Title: Mouse intestinal organoids: Wnt-inhibited enterocyte-like state versus Wnt-stimulated crypt-like state [1-234 of 1879]

Mouse small-intestinal organoids grown from Lgr5+ stem cells were cultured for three days in one of two media. The crypt-like medium kept Wnt signalling high with R-spondin and the GSK3 inhibitor CHIR99021. The differentiating medium used less R-spondin and replaced CHIR99021 with IWP-2, which blocks Wnt secretion and drives cells toward absorptive enterocytes and other mature lineages. Whole-organoid proteomes of the two states were compared.

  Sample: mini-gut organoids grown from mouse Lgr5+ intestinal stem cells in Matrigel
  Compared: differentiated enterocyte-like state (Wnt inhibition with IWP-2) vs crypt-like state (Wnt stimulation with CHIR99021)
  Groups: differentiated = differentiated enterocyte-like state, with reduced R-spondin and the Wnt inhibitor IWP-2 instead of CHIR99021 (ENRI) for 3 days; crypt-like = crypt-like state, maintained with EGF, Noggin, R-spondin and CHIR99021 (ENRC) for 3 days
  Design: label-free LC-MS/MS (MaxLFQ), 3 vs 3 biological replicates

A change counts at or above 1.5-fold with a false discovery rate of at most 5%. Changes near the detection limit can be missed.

Of 4562 proteins tested, 1006 were higher and 873 lower in “differentiated” than in “crypt-like”.

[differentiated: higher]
Lithostathine-1 (Reg1): 10000x, q=1e-10; Cytochrome P450 2C40 (Cyp2c40): 2300x, q=1e-06; Retinol dehydrogenase 7 (Rdh7): 1400x, q=2e-07; Cytochrome P450 2D26 (Cyp2d26): 1100x, q=2e-08; Angiotensin-converting enzyme 2 (Ace2): 1000x, q=1e-07; Glutamyl aminopeptidase (Enpep): 860x, q=3e-08; Cytochrome P450 3A11 (Cyp3a11): 710x, q=3e-07; Small integral membrane protein 24 (Smim24): 710x, q=1e-08; Scinderin (Scin): 550x, q=1e-09; Amino acid transporter heavy chain SLC3A1 (Slc3a1): 280x, q=9e-08; Diamine oxidase [copper-containing] (Aoc1): 270x, q=5e-10; UDP-glucuronosyltransferase 2B17 (Ugt2b17): 190x, q=7e-11; Neutral ceramidase (Asah2): 190x, q=2e-08; Dehydrogenase/reductase SDR family member 11 (Dhrs11): 160x, q=4e-08; Ketohexokinase (Khk): 160x, q=2e-09; Cytochrome P450 3A25 (Cyp3a25): 160x, q=7e-08; Arginase-2, mitochondrial (Arg2): 140x, q=3e-10; Long-chain fatty acid transport protein 2 (Slc27a2): 130x, q=2e-08; Carboxylesterase 1D (Ces1d): 130x, q=1e-09; Solute carrier family 26 member 6 (Slc26a6): 120x, q=9e-07; Meprin A subunit beta (Mep1b): 120x, q=4e-10; Phenazine biosynthesis-like domain-containing protein 2 (Pbld2): 120x, q=2e-10; Neprilysin (Mme): 110x, q=2e-09; Zymogen granule membrane protein 16 (Zg16): 110x, q=6e-11; Chloride intracellular channel protein 5 (Clic5): 80x, q=2e-06; Cholinesterase (Bche): 74x, q=2e-10; Breast carcinoma-amplified sequence 1 homolog (Bcas1): 60x, q=2e-07; Scavenger receptor cysteine-rich domain-containing protein DMBT1 (Dmbt1): 49x, q=6e-11; NPC1-like intracellular cholesterol transporter 1 (Npc1l1): 46x, q=4e-07; Cytochrome P450 2B19 (Cyp2b19): 42x, q=3e-06.
Iodotyrosine deiodinase 1 (Iyd): 42x, q=3e-05; Fatty acid-binding protein, liver (Fabp1): 42x, q=7e-10; Alcohol dehydrogenase 1 (Adh1): 39x, q=6e-11; Cytochrome P450 4B1 (Cyp4b1): 38x, q=7e-07; ATP-binding cassette sub-family G member 5 (Abcg5): 38x, q=5e-08; Solute carrier family 2, facilitated glucose transporter member 2 (Slc2a2): 38x, q=7e-08; Retinol-binding protein 2 (Rbp2): 37x, q=7e-08; Sodium/glucose cotransporter 1 (Slc5a1): 37x, q=3e-10; Carboxylesterase 1F (Ces1f): 37x, q=9e-08; Aldehyde dehydrogenase 1A1 (Aldh1a1): 36x, q=6e-11; Calcium-activated chloride channel regulator 1 (Clca1): 36x, q=9e-11; Fructose-1,6-bisphosphatase 1 (Fbp1): 36x, q=1e-08; Mucin-2 (Muc2): 34x, q=2e-10; Bifunctional 3'-phosphoadenosine 5'-phosphosulfate synthase 2 (Papss2): 32x, q=6e-11; Cytochrome P450 4V2 (Cyp4v2): 32x, q=2e-09; Transmembrane 6 superfamily member 2 (Tm6sf2): 32x, q=2e-09; Flavin-containing monooxygenase 5 (Fmo5): 32x, q=1e-10; Bifunctional epoxide hydrolase 2 (Ephx2): 32x, q=2e-08; Glyoxalase domain-containing protein 5 (Glod5): 32x, q=2e-08; 3-ketoacyl-CoA thiolase B, peroxisomal (Acaa1b): 32x, q=4e-07; Sulfotransferase 1 family member D1 (Sult1d1): 31x, q=4e-10; Dihydropyrimidine dehydrogenase [NADP(+)] (Dpyd): 31x, q=1e-08; Sedoheptulokinase (Shpk): 30x, q=1e-08; CMP-N-acetylneuraminate-beta-galactosamide-alpha-2,3-sialyltransferase 4 (St3gal4): 30x, q=3e-08; Nebulin-related-anchoring protein (Nrap): 30x, q=2e-09; 4-aminobutyrate aminotransferase, mitochondrial (Abat): 29x, q=1e-06; Protein S100-G (S100g): 28x, q=8e-06; Protein cordon-bleu (Cobl): 28x, q=3e-06; Metallothionein-2 (Mt2): 27x, q=2e-06; Sulfotransferase 1B1 (Sult1b1): 27x, q=8e-10.
Amine oxidase [flavin-containing] B (Maob): 26x, q=4e-10; Fatty acid-binding protein, intestinal (Fabp2): 26x, q=3e-10; Guanine deaminase (Gda): 26x, q=3e-07; Leukotriene-B4 omega-hydroxylase 3 (Cyp4f14): 25x, q=9e-07; Fructose-bisphosphate aldolase B (Aldob): 24x, q=6e-11; Gastric inhibitory polypeptide (Gip): 24x, q=1e-07; Peroxisomal membrane protein 4 (Pxmp4): 24x, q=0.0001; Xanthine dehydrogenase/oxidase (Xdh): 24x, q=3e-09; Metallothionein-1 (Mt1): 22x, q=3e-06; Cytochrome P450 2B10 (Cyp2b10): 22x, q=5e-10; 6-phosphofructo-2-kinase/fructose-2,6-bisphosphatase 4 (Pfkfb4): 22x, q=6e-07; Transmembrane 4 L6 family member 20 (Tm4sf20): 20x, q=2e-08; ATP-binding cassette sub-family C member 2 (Abcc2): 18x, q=4e-08; UDP-glucuronosyltransferase 1A1 (Ugt1a1): 17x, q=2e-09; Complement factor B (Cfb): 16x, q=7e-07; Pyrethroid hydrolase Ces2a (Ces2a): 15x, q=4e-09; Pancreatic lipase-related protein 2 (Pnliprp2): 15x, q=2e-08; Baculoviral IAP repeat-containing protein 1a (Naip1): 15x, q=1e-06; UDP-glucuronosyltransferase 1A9 (Ugt1a9/Ugt1a2): 15x, q=6e-08; Glutathione S-transferase Mu 6 (Gstm6): 15x, q=8e-08; UDP-GlcNAc:betaGal beta-1,3-N-acetylglucosaminyltransferase 7 (B3gnt7): 14x, q=2e-07; Cytidine deaminase (Cda): 13x, q=8e-10; Aldehyde dehydrogenase, cytosolic 1 (Aldh1a7): 13x, q=5e-09; Cytochrome P450 3A13 (Cyp3a13): 13x, q=1e-09.

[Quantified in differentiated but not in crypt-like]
All-trans-retinol dehydrogenase [NAD(+)] ADH4 (Adh4): 3/3 replicates; Regenerating islet-derived protein 3-gamma (Reg3g): 3/3 replicates; Sodium- and chloride-dependent transporter XTRP3A (Slc6a20a/Slc6a20b): 3/3 replicates; Leucine-rich repeat-containing protein 19 (Lrrc19): 3/3 replicates; Angiotensin-converting enzyme (Ace): 3/3 replicates; Platelet glycoprotein 4 (Cd36): 3/3 replicates; Glutathione hydrolase 1 proenzyme (Ggt1): 3/3 replicates; Solute carrier family 15 member 1 (Slc15a1): 3/3 replicates; Dipeptidase 1 (Dpep1): 3/3 replicates; Solute carrier family 2, facilitated glucose transporter member 5 (Slc2a5): 3/3 replicates; RNA-binding protein 12B-B (Rbm12b2/Rbm12b1): 3/3 replicates; Transmembrane channel-like protein 5 (Tmc5): 3/3 replicates.
ATP-binding cassette sub-family G member 8 (Abcg8): 3/3 replicates; Ectonucleotide pyrophosphatase/phosphodiesterase family member 3 (Enpp3): 3/3 replicates; Leucine-rich repeat-containing protein 57 (Lrrc57): 3/3 replicates; Chloride anion exchanger (Slc26a3): 3/3 replicates; Serine protease inhibitor Kazal-type 1 (Spink1): 3/3 replicates; Na(+)/H(+) exchange regulatory cofactor NHE-RF4 (Nherf4): 3/3 replicates; Galactose-3-O-sulfotransferase 2 (Gal3st2): 3/3 replicates; GTP-binding protein 8 (Gtpbp8): 3/3 replicates; 1,4-alpha-glucan-branching enzyme (Gbe1): 3/3 replicates; Large neutral amino acids transporter small subunit 2 (Slc7a8): 3/3 replicates; Proprotein convertase subtilisin/kexin type 5 (Pcsk5): 3/3 replicates; BTB/POZ domain-containing protein KCTD12 (Kctd12): 3/3 replicates.
Phosphoenolpyruvate carboxykinase, cytosolic [GTP] (Pck1): 3/3 replicates; Xaa-Pro aminopeptidase 2 (Xpnpep2): 3/3 replicates; Serine/threonine-protein kinase tousled-like 2 (Tlk2/Tlk1): 3/3 replicates; Glycerophosphocholine phosphodiesterase GPCPD1 (Gpcpd1): 3/3 replicates; N-acetyltransferase 8F1 (Nat8f1/Nat8/Nat8b-ps/…): 3/3 replicates.

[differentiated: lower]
Sorbin and SH3 domain-containing protein 2 (Sorbs2): 75x, q=2e-09; Interferon-induced transmembrane protein 3 (Ifitm3): 34x, q=3e-08; CD44 antigen (Cd44): 17x, q=8e-09; MARCKS-related protein (Marcksl1): 17x, q=1e-08; Aurora kinase B (Aurkb): 15x, q=1e-06; Cyclin-dependent kinase 6 (Cdk6): 13x, q=5e-08; Ubiquitin-conjugating enzyme E2 C (Ube2c): 13x, q=1e-06; Lymphocyte-specific helicase (Hells): 13x, q=4e-07; Thrombospondin-1 (Thbs1): 13x, q=3e-07; Neutral amino acid transporter A (Slc1a4): 12x, q=3e-08; Brain acid soluble protein 1 (Basp1): 10x, q=5e-07; Fatty acyl-CoA reductase 1 (Far1): 9.6x, q=8e-07; Cytosolic phospholipase A2 (Pla2g4a): 9.5x, q=1e-07; Annexin A1 (Anxa1): 8.8x, q=3e-10; Ribosome production factor 2 homolog (Rpf2): 8.5x, q=2e-08; Integrin beta-6 (Itgb6): 8.4x, q=4e-07; Myoferlin (Myof): 8.2x, q=3e-08; U3 small nucleolar RNA-associated protein 14 homolog A (Utp14a): 8.1x, q=3e-08; E3 ubiquitin-protein ligase UHRF1 (Uhrf1): 7.7x, q=1e-06; Replication factor C subunit 1 (Rfc1): 7.6x, q=3e-08; WD repeat-containing protein 46 (Wdr46): 7.6x, q=2e-07; Suppressor of SWI4 1 homolog (Ppan): 7.5x, q=9e-07; Ephrin type-B receptor 3 (Ephb3): 7.5x, q=6e-07; Very long chain fatty acid elongase 5 (Elovl5): 7.2x, q=0.0002; Cytochrome b-245 light chain (Cyba): 6.9x, q=3e-07; Serine/threonine-protein kinase PLK1 (Plk1): 6.8x, q=5e-07; Ephrin type-A receptor 2 (Epha2): 6.7x, q=1e-05; Large neutral amino acids transporter small subunit 1 (Slc7a5): 6.4x, q=3e-06; Protein AATF (Aatf): 6.4x, q=2e-06.
ETS homologous factor (Ehf): 6.3x, q=3e-05; RNA-binding protein PNO1 (Pno1): 6.3x, q=1e-06; DNA dC->dU-editing enzyme APOBEC-3 (Apobec3): 6.3x, q=2e-07; Something about silencing protein 10 (Utp3): 6.2x, q=0.0009; Telomere-associated protein RIF1 (Rif1): 6.2x, q=2e-06; Kinesin-like protein KIF2C (Kif2c): 5.9x, q=2e-06; Ribosomal RNA processing protein 1 homolog B (Rrp1b): 5.9x, q=5e-08; Sodium-coupled neutral amino acid symporter 1 (Slc38a1): 5.9x, q=5e-06; Ribosome biogenesis regulatory protein homolog (Rrs1): 5.8x, q=1e-06; Chromatin assembly factor 1 subunit B (Chaf1b): 5.8x, q=8e-06; Proliferation marker protein Ki-67 (Mki67): 5.8x, q=1e-09; ATP-dependent RNA helicase DDX51 (Ddx51): 5.7x, q=2e-06; Endonuclease domain-containing 1 protein (Endod1): 5.7x, q=1e-06; Schlafen family member 9 (Slfn9): 5.7x, q=5e-08; Pleckstrin homology domain-containing family G member 3 (Plekhg3): 5.6x, q=3e-07; Homeodomain-only protein (Hopx): 5.6x, q=3e-05; SH3 and PX domain-containing protein 2B (Sh3pxd2b): 5.6x, q=6e-06; Deoxynucleotidyltransferase terminal-interacting protein 2 (Dnttip2): 5.6x, q=4e-07; Ephrin type-B receptor 2 (Ephb2): 5.5x, q=1e-07; Mediator of DNA damage checkpoint protein 1 (Mdc1): 5.5x, q=4e-06; CD81 antigen (Cd81): 5.5x, q=1e-05; Ribonucleoside-diphosphate reductase large subunit (Rrm1): 5.4x, q=3e-09; Cysteine and glycine-rich protein 2 (Csrp2): 5.4x, q=5e-07; Ribonucleoside-diphosphate reductase subunit M2 (Rrm2): 5.4x, q=4e-07; Lysophospholipid acyltransferase LPCAT4 (Lpcat4): 5.4x, q=6e-07; Nucleolar GTP-binding protein 2 (Gnl2): 5.3x, q=7e-07; Integrin alpha-V (Itgav): 5.2x, q=7e-07; Solute carrier family 12 member 2 (Slc12a2): 5.2x, q=4e-09; Calponin-3 (Cnn3): 5.2x, q=5e-09.
Polycomb protein Suz12 (Suz12): 5.2x, q=6e-06; KRR1 small subunit processome component homolog (Krr1): 5.2x, q=4e-05; Inverted formin-2 (Inf2): 5.1x, q=0.0001; PGAP2-interacting protein (Cwh43): 5.1x, q=0.0003; Claudin-4 (Cldn4): 5.1x, q=7e-07; Bromodomain adjacent to zinc finger domain protein 1A (Baz1a): 5x, q=5e-07; BAR/IMD domain-containing adapter protein 2 (Baiap2): 5x, q=4e-05; PCNA-associated factor (Pclaf): 5x, q=7e-06; Acyl-CoA 6-desaturase (Fads2): 5x, q=2e-05; DNA primase large subunit (Prim2): 5x, q=0.0001; Cyclin-dependent kinase 4 (Cdk4): 4.9x, q=1e-07; Sterol O-acyltransferase 1 (Soat1): 4.9x, q=1e-07; rRNA-processing protein FCF1 homolog (Fcf1): 4.8x, q=6e-06; DNA topoisomerase 2-alpha (Top2a): 4.8x, q=2e-09; RNA-binding protein 28 (Rbm28): 4.7x, q=2e-06; Nucleolar protein 10 (Nol10): 4.6x, q=0.002; Interferon-stimulated 20 kDa exonuclease-like 2 (Isg20l2): 4.5x, q=0.0003; pre-rRNA 2'-O-ribose RNA methyltransferase FTSJ3 (Ftsj3): 4.5x, q=9e-08; Kinesin-like protein KIFC1 (Kifc1): 4.5x, q=2e-05; DDB1- and CUL4-associated factor 13 (Dcaf13): 4.5x, q=7e-06; N-terminal Xaa-Pro-Lys N-methyltransferase 1 (Ntmt1): 4.4x, q=0.0001; Dedicator of cytokinesis protein 11 (Dock11): 4.4x, q=9e-08; Protein wntless homolog (Wls): 4.4x, q=0.002; Probable ATP-dependent RNA helicase DDX10 (Ddx10): 4.3x, q=2e-07; Inosine-5'-monophosphate dehydrogenase 1 (Impdh1): 4.3x, q=6e-05; RRP15-like protein (Rrp15): 4.3x, q=9e-07.

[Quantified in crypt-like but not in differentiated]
Protein ECT2 (Ect2): 3/3 replicates; Ribosomal protein S6 kinase beta-1 (Rps6kb1): 3/3 replicates; Kinesin-like protein KIF22 (Kif22): 3/3 replicates; Testis-expressed protein 30 (Tex30): 3/3 replicates; DNA polymerase epsilon catalytic subunit A (Pole): 3/3 replicates; Zinc finger CCCH domain-containing protein 13 (Zc3h13): 3/3 replicates; 40S small subunit processome assembly factor 1 (Fsaf1): 3/3 replicates; Rho guanine nucleotide exchange factor 10-like protein (Arhgef10l): 3/3 replicates; Tissue factor (F3): 3/3 replicates; Actin filament-associated protein 1-like 1 (Afap1l1): 3/3 replicates; Activating signal cointegrator 1 complex subunit 2 (Ascc2): 3/3 replicates.
Uncharacterized protein C19orf47 homolog (Q8R3Y5): 3/3 replicates; ATP-dependent RNA helicase DHX33 (Dhx33): 3/3 replicates; Single-stranded DNA-binding protein 3 (Ssbp3): 3/3 replicates; Hepatocyte nuclear factor 3-alpha (Foxa1/Foxa3): 3/3 replicates; Tubulin beta-6 chain (Tubb6): 3/3 replicates; RelA-associated inhibitor (Ppp1r13l): 3/3 replicates; Leucine zipper putative tumor suppressor 2 (Lzts2): 3/3 replicates; Homeobox-containing protein 1 (Hmbox1): 3/3 replicates; Protein CIP2A (Cip2a): 3/3 replicates; RNA-binding protein with multiple splicing (Rbpms): 3/3 replicates; Cell division cycle protein 20 homolog (Cdc20): 3/3 replicates.
S-adenosyl-L-methionine-dependent tRNA 4-demethylwyosine synthase TYW1 (Tyw1): 3/3 replicates; Kinesin-like protein KIF20B (Kif20b): 3/3 replicates; DNA-3-methyladenine glycosylase (Mpg): 3/3 replicates; Zinc finger matrin-type protein 3 (Zmat3): 3/3 replicates; Serine/threonine-protein kinase Chk1 (Chek1): 3/3 replicates; Zinc finger CCHC domain-containing protein 7 (Zcchc7): 3/3 replicates; PWWP domain-containing DNA repair factor 3A (Pwwp3a): 3/3 replicates; Centrosomal protein of 170 kDa protein B (Cep170b): 3/3 replicates; Leucine-rich repeats and immunoglobulin-like domains protein 1 (Lrig1): 3/3 replicates; HAUS augmin-like complex subunit 5 (Haus5): 3/3 replicates; Cell division cycle protein 27 homolog (Cdc27): 3/3 replicates.
VPS10 domain-containing receptor SorCS2 (Sorcs2): 3/3 replicates; Methyl-CpG-binding domain protein 1 (Mbd1): 3/3 replicates; SH3 domain-binding protein 4 (Sh3bp4): 3/3 replicates; Protein timeless homolog (Timeless): 3/3 replicates.

The differentiated organoids gain many absorptive-enterocyte proteins: brush-border peptidases (Ace2, Enpep, Mme, Mep1b, Dpep1), nutrient transporters (Slc15a1, Slc3a1, Slc2a5, Npc1l1) and cytochrome P450 enzymes, together with the antimicrobial Reg1 and Reg3g. Proteins falling with differentiation include mitotic and DNA-replication machinery (Aurkb, Plk1, Cdc20, Ube2c, Uhrf1, Pole) and the crypt marker Cd44. The two media differ in both the Wnt drug and the R-spondin dose, so some differences could reflect the drugs directly rather than cell state alone.